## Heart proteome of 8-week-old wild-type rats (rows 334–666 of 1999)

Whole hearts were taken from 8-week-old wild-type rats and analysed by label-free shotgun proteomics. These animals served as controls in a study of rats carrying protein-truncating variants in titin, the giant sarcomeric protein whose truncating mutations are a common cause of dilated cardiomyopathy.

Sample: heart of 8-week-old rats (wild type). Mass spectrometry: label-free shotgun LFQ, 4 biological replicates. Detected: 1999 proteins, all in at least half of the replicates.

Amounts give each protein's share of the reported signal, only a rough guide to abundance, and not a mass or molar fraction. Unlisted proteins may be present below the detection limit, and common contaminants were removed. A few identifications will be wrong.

- Lmna; 0.024%
- Fgb; 0.023%
- Cct8; 0.023%
- Wdr1; 0.023%
- Selenbp1; 0.023%
- Dstn; 0.023%
- Pdlim1; 0.023%
- Mtch2; 0.023%
- Rpl4; 0.023%
- Clic4; 0.023%
- Phb2; 0.023%
- Hsp90aa1; 0.023%
- Anxa11; 0.023%
- Tagln2; 0.023%
- Anxa3; 0.023%
- Hspa4; 0.022%
- Rplp1; 0.022%
- Mug1; 0.022%
- Rack1; 0.022%
- Hp; 0.022%
- Timm8a; 0.022%
- Rplp2; 0.021%
- Ndufb5; 0.021%
- Cavin2; 0.021%
- Aldh5a1; 0.021%
- Akr1b7; 0.021%
- Cct2; 0.021%
- Rpl7; 0.021%
- Ehd4; 0.021%
- Npepps; 0.021%
- Prkar1a; 0.02%
- WT_part9_19600_24288_frame1; 0.02%
- Synpo2; 0.02%
- Dcn; 0.02%
- Ak3; 0.02%
- Acad9; 0.02%
- Cfl2; 0.02%
- Sorbs1; 0.02%
- Serpinb6; 0.02%
- Col6a1; 0.02%
- Glrx3; 0.02%
- Cct5; 0.02%
- Hnrnpa3; 0.019%
- Hmgb1; 0.019%
- Map4; 0.019%
- Hnrnpk; 0.019%
- Txnrd2; 0.019%
- Hmgcl; 0.019%
- Ca2; 0.019%
- Agl; 0.019%
- Actn1; 0.019%
- Esd; 0.019%
- Rps8; 0.019%
- C1qbp; 0.019%
- Nid1; 0.019%
- Fkbp3; 0.019%
- Grtp1; 0.019%
- Glo1; 0.019%
- Fth1; 0.018%
- Rps3a; 0.018%
- Psme1; 0.018%
- Atp5f1e; 0.018%
- Ppa1; 0.018%
- Prkaca/Prkacb; 0.018%
- Rtn4ip1; 0.017%
- Nit2; 0.017%
- Fhl1; 0.017%
- Uqcrh; 0.017%
- Gpd1; 0.017%
- P4hb; 0.017%
- Ctsd; 0.017%
- Cox7a2; 0.016%
- Rab11b; 0.016%
- LOC683884; 0.016%
- Hibch; 0.016%
- Cct6a; 0.016%
- Clybl; 0.016%
- Rps19; 0.016%
- Rplp0; 0.016%
- Fbn1; 0.016%
- Ndufv3; 0.016%
- Cct3; 0.016%
- Fkbp1a; 0.016%
- Ola1; 0.016%
- Gmpr; 0.016%
- Bsg; 0.016%
- Plg; 0.015%
- Rpl7a; 0.015%
- Eef1a1; 0.015%
- H2az1; 0.015%
- Tpt1; 0.015%
- Rap1a; 0.015%
- Pcmt1; 0.015%
- Hspb7; 0.015%
- Gda; 0.015%
- Dbi; 0.015%
- Cat; 0.015%
- Rpl9; 0.015%
- Stip1; 0.015%
- Calr; 0.015%
- Aldh7a1; 0.015%
- Rps3; 0.014%
- Tns1; 0.014%
- Capza2; 0.014%
- Rpl23; 0.014%
- Pdk2; 0.014%
- Ran; 0.014%
- Rps4x; 0.014%
- Idh1; 0.014%
- Fam162a; 0.014%
- Lypla1; 0.014%
- Apoa4; 0.014%
- Rps7; 0.014%
- Eef1g; 0.014%
- Igg-2a; 0.014%
- Art3; 0.014%
- Mtx2; 0.014%
- S100a10; 0.014%
- Rps25; 0.014%
- Smyd1; 0.013%
- Tubb5; 0.013%
- Lap3; 0.013%
- Cmbl; 0.013%
- Ablim1; 0.013%
- Samm50; 0.013%
- Cdh2; 0.013%
- Cav1; 0.013%
- Pabpc4; 0.013%
- Afg3l2; 0.013%
- Pdia6; 0.013%
- Smpx; 0.013%
- Aldh1a1; 0.013%
- Qdpr; 0.013%
- Eif4a1; 0.013%
- Adh5; 0.013%
- Mcee; 0.013%
- Rps13; 0.013%
- Ppp1cb; 0.013%
- S100a1; 0.013%
- Fetub; 0.013%
- Ca1; 0.013%
- Rpl22; 0.012%
- Serpinc1; 0.012%
- Bckdha; 0.012%
- Eef1d; 0.012%
- Auh; 0.012%
- Lonp1; 0.012%
- Isoc2a; 0.012%
- Cyb5r3; 0.012%
- Rmdn1; 0.012%
- Afm; 0.012%
- Iars2; 0.012%
- Rpl3l; 0.012%
- Hk2; 0.012%
- Fermt2; 0.012%
- Rab1b; 0.012%
- H1-0; 0.012%
- Mvp; 0.012%
- Grpel1; 0.012%
- Gfm1; 0.012%
- Gdi1; 0.011%
- Sccpdh; 0.011%
- Rsu1; 0.011%
- Rps6; 0.011%
- Dysf; 0.011%
- Dhrs4; 0.011%
- Timm13; 0.011%
- Rps17; 0.011%
- Jph2; 0.011%
- Sorbs2; 0.011%
- Dpysl2; 0.011%
- Hnrnpu; 0.011%
- Gsn; 0.011%
- Timm50; 0.011%
- Arhgdia; 0.011%
- Rps12; 0.011%
- Mmut; 0.011%
- Unc45b; 0.011%
- Ak4; 0.011%
- Cavin4; 0.01%
- Rpl18; 0.01%
- Trap1; 0.01%
- Atp5f1d; 0.01%
- Blvrb; 0.01%
- Tpm4; 0.01%
- Kyat3; 0.01%
- Coq3; 0.01%
- Slc25a13; 0.01%
- Rps5; 0.01%
- Bag3; 0.01%
- Gyg1; 0.01%
- Tcp1; 0.01%
- Cp; 0.01%
- Rpl30; 0.01%
- Myh11; 0.01%
- Mthfd1; 0.01%
- Mrpl12; 0.0099%
- Lama4; 0.0099%
- Rps16; 0.0099%
- Pitrm1; 0.0098%
- Rpl13; 0.0098%
- Ephx2; 0.0098%
- Rpsa; 0.0097%
- Higd1a; 0.0097%
- Rps18; 0.0097%
- Apoo; 0.0097%
- Myo1c; 0.0096%
- Hspb6; 0.0096%
- Rpl10a; 0.0096%
- Ndufs8; 0.0095%
- Psmb3; 0.0095%
- Ctnna3; 0.0094%
- Pkp2; 0.0094%
- Bpnt1; 0.0094%
- Ywhab; 0.0094%
- Ipo5; 0.0094%
- Adk; 0.0092%
- Rps21; 0.0092%
- Canx; 0.0092%
- Pmm2; 0.0092%
- Flna; 0.0091%
- Fahd2a; 0.009%
- S100a11; 0.009%
- Hspg2; 0.009%
- Anp32a; 0.0089%
- Itpa; 0.0089%
- Ppib; 0.0088%
- Cand1; 0.0088%
- Timm10; 0.0088%
- Serpina3n; 0.0087%
- Tmsb4x; 0.0087%
- Gstk1; 0.0087%
- Ppp1r12b; 0.0087%
- Nampt; 0.0087%
- Adsl; 0.0086%
- Naxe; 0.0086%
- Hba-a3; 0.0086%
- Mpi; 0.0086%
- Fahd1; 0.0086%
- Dglucy; 0.0086%
- Rps2; 0.0086%
- Pgd; 0.0086%
- Rac1; 0.0086%
- Bzw2; 0.0085%
- Kpnb1; 0.0085%
- H2aj; 0.0085%
- Fabp5; 0.0084%
- Tsfm; 0.0084%
- Serpina3k; 0.0083%
- Dnaja4; 0.0083%
- Sh3bgr; 0.0083%
- Ccdc141; 0.0082%
- Sgcb; 0.0082%
- Ywhaq; 0.0082%
- Nqo2; 0.0082%
- Cct7; 0.0081%
- Rpl19; 0.0081%
- Actn4; 0.0081%
- Dnaja3; 0.0081%
- Ddt; 0.0081%
- Coq5; 0.008%
- Paics; 0.008%
- Gpd1l; 0.0079%
- Nutf2; 0.0079%
- Macrod1; 0.0078%
- Psmc3; 0.0078%
- Mlycd; 0.0078%
- Psmb7; 0.0078%
- Rpl11; 0.0078%
- Vapa; 0.0078%
- Scp2; 0.0077%
- Ppid; 0.0077%
- Rpl8; 0.0077%
- Psmb1; 0.0077%
- Acad8; 0.0077%
- Rps23; 0.0076%
- Acad10; 0.0076%
- Rpl24; 0.0076%
- Itgb1; 0.0075%
- Ddx3x; 0.0075%
- Coq9; 0.0074%
- Itih4; 0.0073%
- Hnrnpl; 0.0073%
- Eprs1; 0.0072%
- Mlip; 0.0072%
- Rhoa; 0.0072%
- Rpl13a; 0.0072%
- Cyb5r1; 0.0072%
- Anxa1; 0.0071%
- Ociad1; 0.0071%
- Capns1; 0.007%
- Pa2g4; 0.007%
- Hsd17b4; 0.007%
- Psma7; 0.007%
- Acot9; 0.007%
- Ddx1; 0.0069%
- Psmd11; 0.0069%
- Psma4; 0.0069%
- Atp1a2; 0.0069%
- Akap1; 0.0069%
- Ogn; 0.0068%
- Rpl35; 0.0068%
- Eef1b2; 0.0067%
- Nap1l4; 0.0067%
- Hccs; 0.0067%
- LOC100911959; 0.0066%
- Mylk3; 0.0066%
- Eif3j; 0.0066%
- Mecr; 0.0066%
- Psma2; 0.0066%
- Actr1a; 0.0066%
- Lmnb1; 0.0065%
- Hp1bp3; 0.0065%
- Tagln; 0.0065%
- Rab2a; 0.0065%
- Rars1; 0.0065%
- Rps15a; 0.0065%
- Eif4a2; 0.0064%
- Prkar2a; 0.0064%
- Gcdh; 0.0063%
- Sntb1; 0.0063%
- Rps9; 0.0063%
- Cmpk1; 0.0063%
- Aco1; 0.0062%
- Ptges2; 0.0062%
- Vapb; 0.0062%
- Rpl17; 0.0061%
- Pyroxd2; 0.0061%
- Anxa4; 0.0061%
- Timm44; 0.006%
- Cap1; 0.006%
- Gbe1; 0.006%
- Gnb1; 0.006%